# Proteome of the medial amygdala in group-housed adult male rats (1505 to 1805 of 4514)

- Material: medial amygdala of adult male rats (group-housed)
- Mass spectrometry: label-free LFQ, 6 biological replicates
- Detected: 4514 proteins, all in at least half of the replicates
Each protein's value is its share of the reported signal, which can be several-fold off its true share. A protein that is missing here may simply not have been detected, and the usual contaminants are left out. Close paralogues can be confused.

1505. Abhd14b – Putative protein-lysine deacylase ABHD14B [Q6DGG1] | 66 ppm
1506. Ncs1 – Neuronal calcium sensor 1 [P62168] | 66 ppm
1507. Pgls – 6-phosphogluconolactonase [P85971] | 66 ppm
1508. Syncrip – Heterogeneous nuclear ribonucleoprotein Q [Q7TP47] | 66 ppm
1509. Ttr – Transthyretin [P02767] | 66 ppm
1510. Pdap1 – 28 kDa heat- and acid-stable phosphoprotein [Q62785] | 65 ppm
1511. Nedd8 – Ubiquitin-like protein NEDD8 [Q71UE8] | 65 ppm
1512. Ngef – Ephexin-1 [Q5BKC9] | 65 ppm
1513. Clasp1 – Cytoplasmic linker associated protein 1 [A0A0G2JTD7] | 65 ppm
1514. Snx5 – Sorting nexin-5 [B1H267] | 65 ppm
1515. Hepacam – Hepatic and glial cell adhesion molecule [D3ZEI4] | 65 ppm
1516. Birc6 – Baculoviral IAP repeat-containing 6 [F1LY70] | 65 ppm
1517. Rab12 – Ras-related protein Rab-12 [P35284] | 65 ppm
1518. Mtdh – Protein LYRIC [Q9Z1W6] | 64 ppm
1519. Tpd52l1 – TPD52 like 1 [A0A0G2K8M7] | 64 ppm
1520. Cyld – Ubiquitin carboxyl-terminal hydrolase CYLD [Q66H62] | 64 ppm
1521. Ptbp2 – Polypyrimidine tract-binding protein 2 [Q66H20] | 64 ppm
1522. Diaph1 – Protein diaphanous homolog 1 [F1M775] | 64 ppm
1523. Agap3 – ArfGAP with GTPase domain, ankyrin repeat and PH domain 3 [A0A0G2JZ83] | 64 ppm
1524. Rab5c – small monomeric GTPase [B0BNK1] | 64 ppm
1525. Plxnc1 – Plexin-C1 [D4A7M0] | 64 ppm
1526. Pcbp4 [D3ZCS3] | 64 ppm
1527. Eif4a3 – Eukaryotic initiation factor 4A-III [Q3B8Q2] | 64 ppm
1528. Anxa11 – Annexin [Q5XI77] | 63 ppm
1529. Tbc1d24 – TBC1 domain family member 24 [D4A3Z3] | 63 ppm
1530. Synrg – Synergin gamma [Q9JKC9] | 63 ppm
1531. Crkl – Crk-like protein [Q5U2U2] | 63 ppm
1532. Ocrl – Inositol polyphosphate 5-phosphatase OCRL [D3ZGS3] | 63 ppm
1533. Hint3 – Adenosine 5'-monophosphoramidase HINT3 [Q8K3P7] | 63 ppm
1534. Olfm1 – Noelin [Q62609] | 63 ppm
1535. Gstz1 – Maleylacetoacetate isomerase [P57113] | 63 ppm
1536. Slc9a6 – Sodium/hydrogen exchanger 6 [D3ZJ86] | 63 ppm
1537. Ppm1f – Protein phosphatase 1F [Q9WVR7] | 63 ppm
1538. Plppr4 – Phospholipid phosphatase-related protein type 4 [Q7TMB7] | 63 ppm
1539. Inpp1 [Q5RJK6] | 63 ppm
1540. Nova1 – RNA-binding protein Nova-1 [Q80WA4] | 63 ppm
1541. Epn2 – Epsin-2 [Q9Z1Z3] | 62 ppm
1542. Cpne5 – Copine-5 [D3ZGN2] | 62 ppm
1543. Gabra2 – Gamma-aminobutyric acid receptor subunit alpha-2 [P23576] | 62 ppm
1544. Itpka – Inositol-trisphosphate 3-kinase A [P17105] | 62 ppm
1545. Arpc5 – Actin-related protein 2/3 complex subunit 5 [Q4KLF8] | 62 ppm
1546. Ensa – Alpha-endosulfine [P60841] | 62 ppm
1547. Psmd8 – 26S proteasome non-ATPase regulatory subunit 8 [F1LMQ3] | 62 ppm
1548. Dip2c – Disco-interacting protein 2 homolog C [D3ZZB0] | 62 ppm
1549. Ndufb1 – NADH dehydrogenase [ubiquinone] 1 beta subcomplex subunit 1 [P0DN35] | 62 ppm
1550. Mt-co1 – Cytochrome c oxidase subunit 1 [P05503] | 61 ppm
1551. Snx27 – Sorting nexin-27 [Q8K4V4] | 61 ppm
1552. Actr3b – Actin related protein 3B [F1LY09] | 61 ppm
1553. Prmt8 – Protein arginine methyltransferase 8 [F1LWG2] | 61 ppm
1554. Bub3 – BUB3 mitotic checkpoint protein [Q4FZS2] | 61 ppm
1555. Gcn1 – Stalled ribosome sensor GCN1 [F1LRI5] | 61 ppm
1556. Gmpr – GMP reductase 1 [Q9Z244] | 61 ppm
1557. Echdc1 – Ethylmalonyl-CoA decarboxylase [Q6AYG5] | 61 ppm
1558. Rras2 – RAS related 2 [Q5BJU0] | 61 ppm
1559. Kras – GTPase KRas [P08644] | 61 ppm
1560. Mapre1 – Microtubule-associated protein RP/EB family member 1 [Q66HR2] | 61 ppm
1561. Mat2b – Methionine adenosyltransferase 2 subunit beta [Q5U2R0] | 61 ppm
1562. Snrpd1 [B2RZB7] | 61 ppm
1563. Cryl1 – Lambda-crystallin homolog [Q811X6] | 61 ppm
1564. Pam – Peptidylglycine alpha-amidating monooxygenase [P14925] | 61 ppm
1565. Naxd – ATP-dependent (S)-NAD(P)H-hydrate dehydratase [D4AAT7] | 61 ppm
1566. Myadm – Myeloid-associated differentiation marker [Q6VBQ5] | 60 ppm
1567. Rab11fip5 – Rab11 family-interacting protein 5 [A0A0G2K1W1] | 60 ppm
1568. Tomm34 – Mitochondrial import receptor subunit TOM34 [Q3KRD5] | 60 ppm
1569. Iqsec2 – IQ motif and Sec7 domain ArfGEF 2 [A0A0G2JZX5] | 60 ppm
1570. Cntn2 – Contactin-2 [P22063] | 60 ppm
1571. Rbbp7 – Histone-binding protein RBBP7 [Q71UF4] | 60 ppm
1572. Snrpd2 – Small nuclear ribonucleoprotein Sm D2 [B5DES0] | 60 ppm
1573. Ndufa5 – NADH dehydrogenase [ubiquinone] 1 alpha subcomplex subunit 5 [Q63362] | 60 ppm
1574. Clint1 – Enthoprotin [Q6DGF2] | 60 ppm
1575. Twf1 – Twinfilin-1 [Q5RJR2] | 60 ppm
1576. Asns – Asparagine synthetase [glutamine-hydrolyzing] [P49088] | 60 ppm
1577. Setd7 – Histone-lysine N-methyltransferase SETD7 [D4ADE5] | 60 ppm
1578. Anp32b – Acidic leucine-rich nuclear phosphoprotein 32 family member B [Q9EST6] | 60 ppm
1579. Pgap1 – GPI inositol-deacylase [Q765A7] | 60 ppm
1580. Srr – Serine racemase [Q76EQ0] | 60 ppm
1581. Dlgap4 – Disks large-associated protein 4 [P97839] | 60 ppm
1582. Rps5 – Small ribosomal subunit protein uS7 [P24050] | 60 ppm
1583. Serpina1 – Alpha-1-antiproteinase [P17475] | 60 ppm
1584. Eipr1 – EARP and GARP complex-interacting protein 1 [Q5PPK9] | 59 ppm
1585. C19h1orf198 – Similar to human chromosome 1 open reading frame 198 [D3ZY47] | 59 ppm
1586. Slc4a10 – Sodium-driven chloride bicarbonate exchanger [Q80ZA5] | 59 ppm
1587. Srsf2 – Serine/arginine-rich splicing factor 2 [Q6PDU1] | 59 ppm
1588. Dtd1 – D-tyrosyl-tRNA(Tyr) deacylase [B0K014] | 59 ppm
1589. Prxl2a – Peroxiredoxin-like 2A [Q6AXX6] | 59 ppm
1590. Slc30a1 – Proton-coupled zinc antiporter SLC30A1 [Q62720] | 59 ppm
1591. Strn4 – Striatin 4 [A0A0G2JX43] | 59 ppm
1592. Ruvbl1 – RuvB-like 1 [P60123] | 59 ppm
1593. Wdr54 – WD repeat domain 54 [D3ZX63] | 59 ppm
1594. Htt – Huntingtin [P51111] | 59 ppm
1595. Vps4a – Vacuolar protein sorting-associated protein 4A [Q793F9] | 59 ppm
1596. Tsr2 [G3V6B8] | 59 ppm
1597. Shank1 – SH3 and multiple ankyrin repeat domains protein 1 [Q9WV48] | 58 ppm
1598. Ndrg1 – Protein NDRG1 [Q6JE36] | 58 ppm
1599. Cops5 – COP9 signalosome complex subunit 5 [F7EUU4] | 58 ppm
1600. Tpd52 – Tumor protein D52 [A0A0G2K865] | 58 ppm
1601. Vps51 – Vacuolar protein sorting-associated protein 51 homolog [F1M4I4] | 58 ppm
1602. Nudt11 – Diphosphoinositol polyphosphate phosphohydrolase 3-alpha [D3ZYH3] | 58 ppm
1603. Tns1 – Tensin 1 [F1LN42] | 58 ppm
1604. Gprc5b – G protein-coupled receptor, class C, group 5, member B [A0A0G2K4B0] | 58 ppm
1605. Srsf7 – Serine/arginine-rich splicing factor 7 [D4A720] | 58 ppm
1606. Rab5a – Ras-related protein Rab-5A [M0RC99] | 58 ppm
1607. Plxnb2 – Plexin B2 [D3ZQ57] | 58 ppm
1608. Slc7a5 – Large neutral amino acids transporter small subunit 1 [Q63016] | 58 ppm
1609. Egfr – Receptor protein-tyrosine kinase [G3V6K6] | 58 ppm
1610. Hibch – 3-hydroxyisobutyryl-CoA hydrolase, mitochondrial [Q5XIE6] | 58 ppm
1611. Fkbp8 – Peptidyl-prolyl cis-trans isomerase FKBP8 [Q3B7U9] | 57 ppm
1612. Camsap2 – Calmodulin-regulated spectrin-associated protein 2 [D4AEC2] | 57 ppm
1613. Eci2 – Enoyl-CoA delta isomerase 2 [Q5XIC0] | 57 ppm
1614. Pkp4 – Plakophilin 4 [F1M2K6] | 57 ppm
1615. Dlgap1 – Disks large-associated protein 1 [P97836] | 57 ppm
1616. Tbc1d10b – TBC1 domain family, member 10b [D3ZSY8] | 57 ppm
1617. Lrrc57 – Leucine-rich repeat-containing protein 57 [Q5FVI3] | 57 ppm
1618. Eif3e – Eukaryotic translation initiation factor 3 subunit E [Q641X8] | 57 ppm
1619. Nedd4 – E3 ubiquitin-protein ligase NEDD4 [Q62940] | 57 ppm
1620. Frrs1l – DOMON domain-containing protein FRRS1L [D3ZE85] | 57 ppm
1621. Arl6ip5 – PRA1 family protein 3 [Q9ES40] | 57 ppm
1622. Arl8b – ADP-ribosylation factor-like protein 8B [Q66HA6] | 57 ppm
1623. Adissp – Adipose-secreted signaling protein [Q4KM45] | 57 ppm
1624. A0A0G2K1L8 | 57 ppm
1625. Fxr1 – RNA-binding protein FXR1 [Q5XI81] | 57 ppm
1626. Sec24c – SEC24 homolog C, COPII coat complex component [A0A0G2JZF0] | 57 ppm
1627. Hsd17b12 – Very-long-chain 3-oxoacyl-CoA reductase [Q6P7R8] | 57 ppm
1628. Snrpd3 – Small nuclear ribonucleoprotein Sm D3 [M0R907] | 57 ppm
1629. Adcyap1r1 – Pituitary adenylate cyclase-activating polypeptide type I receptor [P32215] | 57 ppm
1630. Fermt2 – Fermitin family homolog 2 (Drosophila) [Q5XI19] | 56 ppm
1631. Vamp1 – Vesicle-associated membrane protein 1 [Q63666] | 56 ppm
1632. Exoc1 – Exocyst complex component 1 [A0A0G2K2V5] | 56 ppm
1633. Akap12 – A-kinase anchor protein 12 [Q5QD51] | 56 ppm
1634. Pycr3 – Pyrroline-5-carboxylate reductase 3 [Q5PQJ6] | 56 ppm
1635. Rpl28 – Large ribosomal subunit protein eL28 [P17702] | 56 ppm
1636. Bdh1 – D-beta-hydroxybutyrate dehydrogenase, mitochondrial [P29147] | 56 ppm
1637. Armt1 – Damage-control phosphatase ARMT1 [Q6AYT5] | 56 ppm
1638. AABR07048397.1 – RRM domain-containing protein [E9PSU5] | 56 ppm
1639. Gyg1 – Glycogenin-1 [O08730] | 55 ppm
1640. Psap – Prosaposin [P10960] | 55 ppm
1641. Gnai3 – Guanine nucleotide-binding protein G(i) subunit alpha-3 [P08753] | 55 ppm
1642. Vps50 – Syndetin [F1LSG8] | 55 ppm
1643. Rnh1 – Ribonuclease inhibitor [P29315] | 55 ppm
1644. Exoc5 – Exocyst complex component 5 [P97878] | 55 ppm
1645. Lin7c – Protein lin-7 homolog C [Q792I0] | 55 ppm
1646. Agfg1 – Arf-GAP domain and FG repeat-containing protein 1 [Q4KLH5] | 55 ppm
1647. Camsap3 – Calmodulin regulated spectrin-associated protein family, member 3 [D3ZXQ2] | 55 ppm
1648. Acsl3 – Fatty acid CoA ligase Acsl3 [Q63151] | 55 ppm
1649. Gnb4 – Guanine nucleotide-binding protein subunit beta-4 [O35353] | 55 ppm
1650. Arfgef1 – Brefeldin A-inhibited guanine nucleotide-exchange protein 1 [D4A631] | 55 ppm
1651. Scamp1 – Secretory carrier-associated membrane protein 1 [P56603] | 55 ppm
1652. Tecpr1 – Tectonin beta-propeller repeat-containing protein 1 [Q3ZBA0] | 55 ppm
1653. Nadk2 – NAD kinase 2, mitochondrial [Q1HCL7] | 55 ppm
1654. Mesd – LRP chaperone MESD [Q5U2R7] | 54 ppm
1655. Psmb3 – Proteasome subunit beta type-3 [P40112] | 54 ppm
1656. Eftud2 – 116 kDa U5 small nuclear ribonucleoprotein component [F1LM66] | 54 ppm
1657. Rpl18a – Large ribosomal subunit protein eL20 [P62718] | 54 ppm
1658. Farsb – Phenylalanine--tRNA ligase beta subunit [Q68FT7] | 54 ppm
1659. Dhx15 – RNA helicase [D3ZD97] | 54 ppm
1660. Gpr37l1 – G-protein coupled receptor 37-like 1 [Q9QYC5] | 54 ppm
1661. Spon1 – Spondin-1 [P35446] | 54 ppm
1662. Rpl34 – Large ribosomal subunit protein eL34 [P11250] | 54 ppm
1663. Prkar1b – cAMP-dependent protein kinase type I-beta regulatory subunit [P81377] | 54 ppm
1664. Csnk1d – Casein kinase I isoform delta [Q06486] | 54 ppm
1665. Ints4 – Integrator complex subunit 4 [D3ZZQ6] | 54 ppm
1666. Mcts1 – Malignant T-cell-amplified sequence 1 [Q4G009] | 54 ppm
1667. Acadvl – Very long-chain specific acyl-CoA dehydrogenase, mitochondrial [P45953] | 53 ppm
1668. Sf3b1 – Splicing factor 3B subunit 1 [G3V7T6] | 53 ppm
1669. Rap1a – Ras-related protein Rap-1A [P62836] | 53 ppm
1670. Nln – Neurolysin, mitochondrial [P42676] | 53 ppm
1671. Tmpo – Lamina-associated polypeptide 2, isoform beta [Q62733] | 53 ppm
1672. Wasf3 – Wiskott-Aldrich syndrome protein family member [M0R7F3] | 53 ppm
1673. Cyb5a – Cytochrome b5 [P00173] | 53 ppm
1674. Dtna – Dystrobrevin [D4A772] | 53 ppm
1675. Rab4b – Ras-related protein Rab-4B [P51146] | 53 ppm
1676. Exoc3 – Exocyst complex component 3 [Q62825] | 53 ppm
1677. Snrpb/Snrpn – Small nuclear ribonucleoprotein-associated protein B [P17136] | 53 ppm
1678. Ermn – Ermin [Q5RJL0] | 53 ppm
1679. Slc25a10 – Mitochondrial dicarboxylate carrier [O89035] | 53 ppm
1680. Gsta4 – Glutathione S-transferase alpha-4 [P14942] | 53 ppm
1681. Arhgap26 – Rho GTPase-activating protein 26 [D3ZMS4] | 53 ppm
1682. Tiprl – TIP41-like protein [A2VCX1] | 53 ppm
1683. Actr10 – Actin-related protein 10 [Q5M9F7] | 53 ppm
1684. Gstt3 [D3Z8I7] | 53 ppm
1685. Abi2 – Abl-interactor 2 [F1LYA6] | 53 ppm
1686. Specc1 – Sperm antigen with calponin homology and coiled-coil domains 1 [A0A0G2K5D7] | 53 ppm
1687. Scrn3 – Secernin 3 [A0A0G2K189] | 53 ppm
1688. Stxbp5l – Syntaxin binding protein 5L [D3ZU84] | 52 ppm
1689. Qars1 – Glutamine--tRNA ligase [Q66H61] | 52 ppm
1690. Eif2s2 [Q6P685] | 52 ppm
1691. Glrx3 – Glutaredoxin-3 [Q9JLZ1] | 52 ppm
1692. Rpl9 – Large ribosomal subunit protein uL6 [P17077] | 52 ppm
1693. Prkra – Interferon-inducible double-stranded RNA-dependent protein kinase activator A [Q4V8C7] | 52 ppm
1694. Eif3i – Eukaryotic translation initiation factor 3 subunit I [B0BNA7] | 52 ppm
1695. Diras1 – DIRAS family GTPase 1 [D4A304] | 52 ppm
1696. Chgb – Secretogranin-1 [O35314] | 52 ppm
1697. Ewsr1 – RNA-binding protein EWS [A0A0G2K850] | 52 ppm
1698. Aldh3a2 – Aldehyde dehydrogenase family 3 member A2 [P30839] | 52 ppm
1699. Ahsg – Alpha-2-HS-glycoprotein [P24090] | 52 ppm
1700. Mlec – Malectin [Q5FVQ4] | 52 ppm
1701. Sf1 – Splicing factor 1 [F1LSC3] | 52 ppm
1702. Arhgap21 – Rho GTPase-activating protein 21 [F1LXQ7] | 52 ppm
1703. Hsdl1 – Inactive hydroxysteroid dehydrogenase-like protein 1 [Q4V8B7] | 52 ppm
1704. Arhgef7 – Rho guanine nucleotide exchange factor 7 [A0A0G2QC21] | 52 ppm
1705. Ppp6c – Serine/threonine-protein phosphatase 6 catalytic subunit [Q64620] | 52 ppm
1706. Rpl27a – Large ribosomal subunit protein uL15 [P18445] | 52 ppm
1707. Hpx – Hemopexin [P20059] | 51 ppm
1708. Mmut – Methylmalonyl-CoA mutase, mitochondrial [D3ZKG1] | 51 ppm
1709. A0A0G2K8Q8 | 51 ppm
1710. Cacna2d3 – Voltage-dependent calcium channel subunit alpha-2/delta-3 [Q8CFG5] | 51 ppm
1711. Pex5l – PEX5-related protein [Q925N3] | 51 ppm
1712. Etl4 – Enhancer trap locus 4 [M0R5H1] | 51 ppm
1713. Ergic1 – Endoplasmic reticulum-Golgi intermediate compartment protein [F1LU48] | 51 ppm
1714. Dock3 – Dedicator of cyto-kinesis 3 [F1M4N6] | 51 ppm
1715. Aprt – Adenine phosphoribosyltransferase [P36972] | 51 ppm
1716. Alyref – Aly/REF export factor [D3ZXH7] | 51 ppm
1717. Rab39a – small monomeric GTPase [D3ZZP2] | 51 ppm
1718. Slc25a46 – Mitochondrial outer membrane protein SLC25A46 [Q5EB62] | 51 ppm
1719. Cops7a – COP9 signalosome subunit 7A [G3V8Z9] | 51 ppm
1720. Cbx5 – Cbx5 protein [B2RYU7] | 51 ppm
1721. Sipa1l1 – Signal-induced proliferation-associated 1-like protein 1 [O35412] | 51 ppm
1722. Nrxn2 – Neurexin-2 [Q63374] | 51 ppm
1723. Cavin1 – Caveolae-associated protein 1 [P85125] | 51 ppm
1724. Rpl32 – Large ribosomal subunit protein eL32 [P62912] | 51 ppm
1725. Fam169a – Family with sequence similarity 169, member A [D3ZKX8] | 51 ppm
1726. Tsg101 – Tumor susceptibility gene 101 protein [Q6IRE4] | 51 ppm
1727. Hspa1b/Hspa1a – Heat shock 70 kDa protein 1B [P0DMW1] | 51 ppm
1728. Dnaja3 – DnaJ homolog subfamily A member 3, mitochondrial [A0A0G2K5E4] | 51 ppm
1729. Plch2 – Phosphoinositide phospholipase C [D4AAX6] | 51 ppm
1730. Endod1 – Endonuclease domain containing 1 [D3ZIP8] | 51 ppm
1731. Braf – non-specific serine/threonine protein kinase [F1M9C3] | 51 ppm
1732. Gorasp2 – Golgi reassembly-stacking protein 2 [Q9R064] | 50 ppm
1733. Trpv2 – Transient receptor potential cation channel, subfamily V, member 2 [A0A0G2JSH6] | 50 ppm
1734. Irgq [A0A0G2K1U9] | 50 ppm
1735. Ablim1 – Actin-binding LIM protein 1 [A0A0G2JW01] | 50 ppm
1736. Mpc2 – Mitochondrial pyruvate carrier 2 [P38718] | 50 ppm
1737. Osbp – Oxysterol-binding protein [D4A9D8] | 50 ppm
1738. Khdrbs1 – KH domain-containing, RNA-binding, signal transduction-associated protein 1 [Q91V33] | 50 ppm
1739. Smarcc2 – SWI/SNF related, matrix associated, actin dependent regulator of chromatin, subfamily c, member 2 [D4A510] | 50 ppm
1740. Tmed7 – Transmembrane emp24 domain-containing protein 7 [D3ZTX0] | 50 ppm
1741. Tmem35a – Novel acetylcholine receptor chaperone [Q6JAM9] | 50 ppm
1742. Prmt1 – Protein arginine N-methyltransferase 1 [Q63009] | 50 ppm
1743. Uqcrh – Cytochrome b-c1 complex subunit 6, mitochondrial [Q5M9I5] | 50 ppm
1744. Carmil2 – Capping protein regulator and myosin 1 linker 2 [D3ZC15] | 50 ppm
1745. Col4a2 – Collagen type IV alpha 2 chain [F1M6Q3] | 50 ppm
1746. Dnajc11 [B1WBY5] | 50 ppm
1747. Rasgrf2 – Ras-specific guanine nucleotide-releasing factor 2 [Q99JE4] | 50 ppm
1748. Gnpda1 – Glucosamine-6-phosphate isomerase [M0RCH5] | 50 ppm
1749. Nisch – Nischarin [Q4G017] | 50 ppm
1750. Lypla2 – Acyl-protein thioesterase 2 [Q9QYL8] | 50 ppm
1751. Dmd – Dystrophin [P11530] | 49 ppm
1752. Hnrnph3 – Heterogeneous nuclear ribonucleoprotein H3 [D4ABK7] | 49 ppm
1753. Kifap3 – Kinesin-associated protein 3 [D3ZWA5] | 49 ppm
1754. Vwa5al1 – von Willebrand factor A domain-containing protein 5A [D4A1U8] | 49 ppm
1755. Rapgef4 – Rap guanine nucleotide exchange factor 4 [Q9Z1C7] | 49 ppm
1756. Map7d1 – MAP7 domain containing 1 [D4A644] | 49 ppm
1757. Nme3 – Nucleoside diphosphate kinase [G3V816] | 49 ppm
1758. Taok1 – Serine/threonine-protein kinase TAO1 [O88664] | 49 ppm
1759. Jup – Junction plakoglobin [Q6P0K8] | 49 ppm
1760. Pnpla8 – Calcium-independent phospholipase A2-gamma [D3ZRC4] | 49 ppm
1761. Sf3b3 – Splicing factor 3B subunit 3 [E9PT66] | 49 ppm
1762. Tnpo2 – Transportin 2 [D3ZER6] | 49 ppm
1763. Picalm – Phosphatidylinositol-binding clathrin assembly protein [O55012] | 48 ppm
1764. Gmds – GDP-mannose 4,6 dehydratase [Q3MHS7] | 48 ppm
1765. Eif6 – Eukaryotic translation initiation factor 6 [Q3KRD8] | 48 ppm
1766. Sae1 – SUMO-activating enzyme subunit 1 [Q6AXQ0] | 48 ppm
1767. Plxnb1 – Plexin-B1 [D3ZDX5] | 48 ppm
1768. Scyl2 – SCY1-like protein 2 [D4A1Y0] | 48 ppm
1769. Scg5 – Neuroendocrine protein 7B2 [P27682] | 48 ppm
1770. Atp1b3 – Sodium/potassium-transporting ATPase subunit beta-3 [Q63377] | 48 ppm
1771. Mtmr9 [Q5XIN4] | 48 ppm
1772. Psmd9 – 26S proteasome non-ATPase regulatory subunit 9 [Q9WTV5] | 48 ppm
1773. Septin4 – Septin-4 [A0A096MJN4] | 48 ppm
1774. Dnajb11 – DnaJ homolog subfamily B member 11 [Q6TUG0] | 48 ppm
1775. Tjp1 – Tight junction protein ZO-1 [A0A0G2K2P5] | 48 ppm
1776. Cntfr – Ciliary neurotrophic factor receptor subunit alpha [M0R9L2] | 48 ppm
1777. Vgf – Neurosecretory protein VGF [P20156] | 48 ppm
1778. Bcl2l13 – Bcl2-like 13 [D3ZT71] | 48 ppm
1779. Ca1 – Carbonic anhydrase 1 [B0BNN3] | 48 ppm
1780. Limch1 – LIM and calponin homology domains 1 [F1M392] | 48 ppm
1781. Mpst – 3-mercaptopyruvate sulfurtransferase [P97532] | 48 ppm
1782. Rasa1 – Ras GTPase-activating protein 1 [P50904] | 48 ppm
1783. Pdcd6 – Programmed cell death protein 6 [G3V7W1] | 47 ppm
1784. Dcaf7 [B2RZ68] | 47 ppm
1785. Agrn – Agrin [P25304] | 47 ppm
1786. Mrps36 [M0R776] | 47 ppm
1787. Clic4 – Chloride intracellular channel protein 4 [Q9Z0W7] | 47 ppm
1788. Pdk3 [B5DFI9] | 47 ppm
1789. Fam136a – Protein FAM136A [B0BN94] | 47 ppm
1790. Shroom2 – Protein Shroom2 [Q7TP36] | 47 ppm
1791. Psma2 – Proteasome subunit alpha type-2 [P17220] | 47 ppm
1792. Apex1 – DNA repair nuclease/redox regulator APEX1 [P43138] | 47 ppm
1793. Fau – Small ribosomal subunit protein eS30 [P62864] | 47 ppm
1794. Srsf3 – Serine/arginine-rich splicing factor 3 [Q0ZFS8] | 47 ppm
1795. Ktn1 – Kinectin 1 [D4A4Z9] | 47 ppm
1796. Dctn3 – Dynactin 3-like 1 [D4A1B8] | 47 ppm
1797. LOC102554591 [A0A096MJG7] | 47 ppm
1798. Agt – Angiotensinogen [P01015] | 46 ppm
1799. Thrap3 – Thyroid hormone receptor-associated protein 3 [Q5M7V8] | 46 ppm
1800. Mboat7 – Leukocyte receptor cluster member 4 [G3V7N6] | 46 ppm
1801. Farsa – Phenylalanine--tRNA ligase alpha subunit [Q505J8] | 46 ppm
1802. Ppp1r21 – Protein phosphatase 1 regulatory subunit 21 [F1LYZ8] | 46 ppm
1803. Dlgap2 – Disks large-associated protein 2 [P97837] | 46 ppm
1804. Hint2 – Histidine triad nucleotide binding protein 2 [D4AB01] | 46 ppm
1805. Etf1 – Eukaryotic peptide chain release factor subunit 1 [Q5U2Q7] | 46 ppm